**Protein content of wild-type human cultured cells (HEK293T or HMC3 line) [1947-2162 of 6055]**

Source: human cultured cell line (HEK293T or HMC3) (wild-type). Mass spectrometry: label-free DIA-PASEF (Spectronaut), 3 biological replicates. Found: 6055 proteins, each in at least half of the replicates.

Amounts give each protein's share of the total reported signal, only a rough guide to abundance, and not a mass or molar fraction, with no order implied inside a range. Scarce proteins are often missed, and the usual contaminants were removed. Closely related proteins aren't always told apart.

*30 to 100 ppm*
A8K818 (cDNA FLJ75784, highly similar to Homo sapiens CD3E antigen, epsilon polypeptide associated protein (CD3EAP), mRNA); AATF (Protein AATF) [Q9NY61]; ABHD10 (Palmitoyl-protein thioesterase ABHD10, mitochondrial) [Q9NUJ1]; ACACA (Acetyl-CoA carboxylase 1) [Q13085]; ACAD9 (Complex I assembly factor ACAD9, mitochondrial) [Q9H845]; ACO1 (Cytoplasmic aconitate hydratase) [P21399]; ADD1 (Alpha-adducin) [P35611]; ADI1 (Acireductone dioxygenase) [Q9BV57]; AK6 (Adenylate kinase isoenzyme 6) [Q9Y3D8]; AKR7A2 (Aflatoxin B1 aldehyde reductase member 2) [O43488]; ALDH1A2 (Retinal dehydrogenase 2) [O94788]; ALG5 (Dolichyl-phosphate beta-glucosyltransferase) [Q9Y673]; ALKBH5 (RNA demethylase ALKBH5) [Q6P6C2]; ANAPC7 (Anaphase-promoting complex subunit 7) [Q9UJX3]; AP3M1 (AP-3 complex subunit mu-1) [Q9Y2T2]; APOO (MICOS complex subunit MIC26) [Q9BUR5]; APPL1 (DCC-interacting protein 13-alpha) [Q9UKG1]; ARHGEF2 (Rho guanine nucleotide exchange factor 2) [Q92974]; ARMC6 (Armadillo repeat-containing protein 6) [Q6NXE6]; ATP6V0A1 (V-type proton ATPase 116 kDa subunit a 1) [Q93050]; ATP6V1G1 (V-type proton ATPase subunit G 1) [O75348]; ATP6V1H (V-type proton ATPase subunit H) [Q9UI12]; BAIAP2 (BAR/IMD domain-containing adapter protein 2) [Q9UQB8]; BAZ1A (Bromodomain adjacent to zinc finger domain protein 1A) [Q9NRL2]; BCAT1 (Branched-chain-amino-acid aminotransferase, cytosolic) [P54687]; BNIP1 (Vesicle transport protein SEC20) [Q12981]; BRD4 (Bromodomain-containing protein 4) [O60885]; CAST (Calpastatin) [A0A0C4DGB5]; CCDC12 (Coiled-coil domain-containing protein 12) [Q8WUD4].
CCNB1 (G2/mitotic-specific cyclin-B1) [P14635]; CCNK (Cyclin-K) [O75909]; CDC40 (Pre-mRNA-processing factor 17) [O60508]; CDK6 (Cyclin-dependent kinase 6) [Q00534]; CFAP20 (Cilia- and flagella-associated protein 20) [Q9Y6A4]; CHMP4A (Charged multivesicular body protein 4a) [Q9BY43]; CKS1B (Cyclin-dependent kinases regulatory subunit 1) [P61024]; CLASP2 (Cytoplasmic linker associated protein 2) [A0A804HJG7]; CLPX (ATP-dependent clpX-like chaperone, mitochondrial) [O76031]; CMAS (N-acylneuraminate cytidylyltransferase) [Q8NFW8]; CMBL (Carboxymethylenebutenolidase homolog) [Q96DG6]; COMMD1 (COMM domain-containing protein 1) [Q8N668]; CRTAP (Cartilage-associated protein) [O75718]; CSNK1E (Casein kinase I isoform epsilon) [P49674]; CTBP2 (C-terminal-binding protein 2) [P56545]; CWC15 (Spliceosome-associated protein CWC15 homolog) [Q9P013]; CXADR (Coxsackievirus and adenovirus receptor) [P78310]; DCAF13 (DDB1- and CUL4-associated factor 13) [Q9NV06]; DCP1A (mRNA-decapping enzyme 1A) [Q9NPI6]; DCPS (m7GpppX diphosphatase) [Q96C86]; DCTN4 (Dynactin subunit 4) [Q9UJW0]; DDRGK1 (DDRGK domain-containing protein 1) [Q96HY6]; DHRS7 (Dehydrogenase/reductase SDR family member 7) [Q9Y394]; DHX16 (Pre-mRNA-splicing factor ATP-dependent RNA helicase DHX16) [O60231]; DHX8 (ATP-dependent RNA helicase DHX8) [Q14562]; DICER1 (Endoribonuclease Dicer) [Q9UPY3]; DNAJB6 (DnaJ homolog subfamily B member 6) [O75190]; DPF2 (Zinc finger protein ubi-d4) [Q92785]; DYNLT1 (Dynein light chain Tctex-type 1) [P63172].
ECD (Protein ecdysoneless homolog) [O95905]; ECHDC1 (Ethylmalonyl-CoA decarboxylase) [Q9NTX5]; EHD1 (EH domain-containing protein 1) [Q9H4M9]; EIF1B (Eukaryotic translation initiation factor 1b) [O60739]; EIF2B3 (Translation initiation factor eIF2B subunit gamma) [Q9NR50]; EIF2B4 (Translation initiation factor eIF2B subunit delta) [Q9UI10]; EIF2D (Eukaryotic translation initiation factor 2D) [P41214]; ELP1 (Elongator complex protein 1) [O95163]; EPS15L1 (Epidermal growth factor receptor substrate 15-like 1) [Q9UBC2]; ESYT2 (Extended synaptotagmin-2) [A0FGR8]; EXOSC5 (Exosome complex component RRP46) [Q9NQT4]; FAHD1 (Oxaloacetate tautomerase FAHD1, mitochondrial) [Q6P587]; FBXO22 (F-box only protein 22) [Q8NEZ5]; FLAD1 (FAD synthase) [Q8NFF5]; FOXK1 (Forkhead box protein K1) [P85037]; FUCA1 (Tissue alpha-L-fucosidase) [P04066]; FXN (Frataxin, mitochondrial) [Q16595]; GATAD2B (Transcriptional repressor p66-beta) [Q8WXI9]; GBF1 (Golgi-specific brefeldin A-resistance guanine nucleotide exchange factor 1) [Q92538]; GET4 (Golgi to ER traffic protein 4 homolog) [Q7L5D6]; GIPC1 (PDZ domain-containing protein GIPC1) [O14908]; GLS (glutaminase) [B8ZZA8]; GNE (Bifunctional UDP-N-acetylglucosamine 2-epimerase/N-acetylmannosamine kinase) [Q9Y223]; GNL3L (Guanine nucleotide-binding protein-like 3-like protein) [Q9NVN8]; GNS (N-acetylglucosamine-6-sulfatase) [P15586]; GPX1 (Glutathione peroxidase 1) [P07203]; GTF2F2 (General transcription factor IIF subunit 2) [P13984]; GTF3C3 (General transcription factor 3C polypeptide 3) [Q9Y5Q9]; HECTD1 (E3 ubiquitin-protein ligase HECTD1) [Q9ULT8].
HEXA (Beta-hexosaminidase subunit alpha) [P06865]; HPF1 (Histone PARylation factor 1) [Q9NWY4]; IBA57 (Iron-sulfur cluster assembly factor IBA57, mitochondrial) [Q5T440]; IFT25 (Intraflagellar transport protein 25 homolog) [Q9Y547]; IGBP1 (Immunoglobulin-binding protein 1) [P78318]; IGF2BP2 (Insulin-like growth factor 2 mRNA-binding protein 2) [Q9Y6M1]; INTS3 (Integrator complex subunit 3) [Q68E01]; IPO11 (Importin-11) [Q9UI26]; IRGQ (Immunity-related GTPase family Q protein) [Q8WZA9]; ISYNA1 (Inositol-3-phosphate synthase 1) [Q9NPH2]; KDM3B (Lysine-specific demethylase 3B) [Q7LBC6]; KNOP1 (Lysine-rich nucleolar protein 1) [Q1ED39]; LAMP1 (Lysosome-associated membrane glycoprotein 1) [P11279]; MAPRE2 (Microtubule-associated protein RP/EB family member 2) [Q15555]; MCRIP1 (Mapk-regulated corepressor-interacting protein 1) [C9JLW8]; MCU (Calcium uniporter protein, mitochondrial) [Q8NE86]; MICOS13 (MICOS complex subunit MIC13) [Q5XKP0]; MIX23 (Protein MIX23) [Q4VC31]; MMTAG2 (Multiple myeloma tumor-associated protein 2) [Q9BU76]; MORF4L1 (Mortality factor 4-like protein 1) [Q9UBU8]; MRPL23 (Large ribosomal subunit protein uL23m) [Q16540]; MRPL38 (Large ribosomal subunit protein mL38) [Q96DV4]; MRPL39 (Large ribosomal subunit protein mL39) [Q9NYK5]; MRPS15 (Small ribosomal subunit protein uS15m) [P82914]; MRPS9 (Small ribosomal subunit protein uS9m) [P82933]; NAA25 (N-alpha-acetyltransferase 25, NatB auxiliary subunit) [Q14CX7]; NDUFA11 (NADH dehydrogenase [ubiquinone] 1 alpha subcomplex subunit 11) [Q86Y39]; NDUFAF4 (NADH dehydrogenase [ubiquinone] 1 alpha subcomplex assembly factor 4) [Q9P032]; NDUFC2 (NADH dehydrogenase [ubiquinone] 1 subunit C2) [O95298].
NDUFS2 (NADH dehydrogenase [ubiquinone] iron-sulfur protein 2, mitochondrial) [O75306]; NDUFS5 (NADH dehydrogenase [ubiquinone] iron-sulfur protein 5) [O43920]; NDUFV1 (NADH dehydrogenase [ubiquinone] flavoprotein 1, mitochondrial) [P49821]; NGDN (Neuroguidin) [Q8NEJ9]; NHLRC2 (NHL repeat-containing protein 2) [Q8NBF2]; NHP2 (H/ACA ribonucleoprotein complex subunit 2) [Q9NX24]; NIT2 (Omega-amidase NIT2) [Q9NQR4]; NOC4L (Nucleolar complex protein 4 homolog) [Q9BVI4]; NOL7 (U3 small nucleolar RNA-associated protein NOL7) [Q9UMY1]; NOP16 (Nucleolar protein 16) [Q9Y3C1]; NPC2 (NPC intracellular cholesterol transporter 2) [P61916]; NPLOC4 (Nuclear protein localization protein 4 homolog) [Q8TAT6]; NUFIP2 (FMR1-interacting protein NUFIP2) [Q7Z417]; NUMA1 (Nuclear mitotic apparatus protein 1) [Q14980]; NUP214 (Nuclear pore complex protein Nup214) [P35658]; OBI1 (ORC ubiquitin ligase 1) [Q5W0B1]; ORC4 (Origin recognition complex subunit 4) [O43929]; OTUD6B (Deubiquitinase OTUD6B) [Q8N6M0]; PAF1 (RNA polymerase II-associated factor 1 homolog) [Q8N7H5]; PDCL3 (Phosducin-like protein 3) [Q9H2J4]; PDLIM7 (PDZ and LIM domain protein 7) [Q9NR12]; PDXP (Chronophin) [Q96GD0]; PEX19 (Peroxisomal biogenesis factor 19) [P40855]; PEX5 (Peroxisomal targeting signal 1 receptor) [P50542]; PLCG1 (1-phosphatidylinositol 4,5-bisphosphate phosphodiesterase gamma-1) [P19174]; PLEC (Plectin) [Q15149]; PLIN3 (Perilipin-3) [O60664]; PM20D2 (Xaa-Arg dipeptidase) [Q8IYS1]; POLE4 (DNA polymerase epsilon subunit 4) [Q9NR33].
POLR1E (DNA-directed RNA polymerase I subunit RPA49) [Q9GZS1]; POLR2A (DNA-directed RNA polymerase II subunit RPB1) [P24928]; POP1 (Ribonucleases P/MRP protein subunit POP1) [Q99575]; PPIL3 (Peptidyl-prolyl cis-trans isomerase-like 3) [Q9H2H8]; PPP1R12A (Protein phosphatase 1 regulatory subunit 12A) [O14974]; PPP3CA (Protein phosphatase 3 catalytic subunit alpha) [Q08209]; PPP4R2 (Serine/threonine-protein phosphatase 4 regulatory subunit 2) [Q9NY27]; PPP4R3A (Serine/threonine-protein phosphatase 4 regulatory subunit 3A) [Q6IN85]; PRKAG1 (5'-AMP-activated protein kinase subunit gamma-1) [P54619]; PRKAR1A (cAMP-dependent protein kinase type I-alpha regulatory subunit) [P10644]; PSMD10 (26S proteasome non-ATPase regulatory subunit 10) [O75832]; PSME4 (Proteasome activator complex subunit 4) [Q14997]; PTPN1 (Tyrosine-protein phosphatase non-receptor type 1) [P18031]; PURA (Transcriptional activator protein Pur-alpha) [Q00577]; QNG1 (Queuosine 5'-phosphate N-glycosylase/hydrolase) [Q5T6V5]; QTRT2 (Queuine tRNA-ribosyltransferase accessory subunit 2) [Q9H974]; RANBP3 (Ran-binding protein 3) [Q9H6Z4]; RBM12B (RNA-binding protein 12B) [Q8IXT5]; RBM42 (RNA-binding protein 42) [Q9BTD8]; RBM5 (RNA-binding protein 5) [P52756]; RFC5 (Replication factor C subunit 5) [P40937]; RFT1 (Man(5)GlcNAc(2)-PP-dolichol translocation protein RFT1) [Q96AA3]; RNASEH2C (Ribonuclease H2 subunit C) [Q8TDP1]; RNF114 (E3 ubiquitin-protein ligase RNF114) [Q9Y508]; RNF2 (E3 ubiquitin-protein ligase RING2) [Q99496]; RPTOR (Regulatory-associated protein of mTOR) [Q8N122]; RWDD1 (RWD domain-containing protein 1) [Q9H446]; SCAF4 (SR-related and CTD-associated factor 4) [O95104]; SCAF8 (SR-related and CTD-associated factor 8) [Q9UPN6].
SCOC (Short coiled-coil protein) [Q9UIL1]; SEC24A (Protein transport protein Sec24A) [O95486]; SEPHS1 (Selenide, water dikinase 1) [P49903]; SLC25A12 (Electrogenic aspartate/glutamate antiporter SLC25A12, mitochondrial) [O75746]; SLX9 (Ribosome biogenesis protein SLX9 homolog) [Q9NSI2]; SNX12 (Sorting nexin-12) [Q9UMY4]; SRSF5 (Serine/arginine-rich splicing factor 5) [Q13243]; STX18 (Syntaxin-18) [Q9P2W9]; STX7 (Syntaxin-7) [O15400]; SUPT6H (Transcription elongation factor SPT6) [Q7KZ85]; TAB1 (TGF-beta-activated kinase 1 and MAP3K7-binding protein 1) [Q15750]; TARS2 (Threonine--tRNA ligase, mitochondrial) [Q9BW92]; TBCC (Tubulin-specific chaperone C) [Q15814]; TBL1XR1 (F-box-like/WD repeat-containing protein TBL1XR1) [Q9BZK7]; TCAF1 (TRPM8 channel-associated factor 1) [Q9Y4C2]; TELO2 (Telomere length regulation protein TEL2 homolog) [Q9Y4R8]; TES (Testin) [Q9UGI8]; TEX10 (Testis-expressed protein 10) [Q9NXF1]; THOP1 (Thimet oligopeptidase) [P52888]; TK1 (Thymidine kinase, cytosolic) [P04183]; TP53BP1 (TP53-binding protein 1) [Q12888]; TPD52 (Tumor protein D52) [P55327]; TTC38 (Tetratricopeptide repeat protein 38) [Q5R3I4]; TXLNG (Gamma-taxilin) [Q9NUQ3]; UBE2G1 (Ubiquitin-conjugating enzyme E2 G1) [P62253]; UBE2R2 (Ubiquitin-conjugating enzyme E2 R2) [Q712K3]; UBE3C (Ubiquitin-protein ligase E3C) [Q15386]; UBFD1 (Ubiquitin domain-containing protein UBFD1) [O14562]; UBL5 (Ubiquitin-like protein 5) [Q9BZL1].
UBLCP1 (Ubiquitin-like domain-containing CTD phosphatase 1) [Q8WVY7]; UBQLN4 (Ubiquilin-4) [Q9NRR5]; UBR7 (Putative E3 ubiquitin-protein ligase UBR7) [Q8N806]; UFL1 (E3 UFM1-protein ligase 1) [O94874]; UGDH (UDP-glucose 6-dehydrogenase) [O60701]; USP11 (Ubiquitin carboxyl-terminal hydrolase) [G5E9A6]; VKORC1 (Vitamin K epoxide reductase complex subunit 1) [Q9BQB6]; WDR44 (WD repeat-containing protein 44) [Q5JSH3]; WDR74 (WD repeat-containing protein 74) [Q6RFH5]; WDR75 (WD repeat-containing protein 75) [Q8IWA0]; XRCC1 (DNA repair protein XRCC1) [P18887]; YES1 (Tyrosine-protein kinase Yes) [P07947]; ZNRD2 (Protein ZNRD2) [O60232].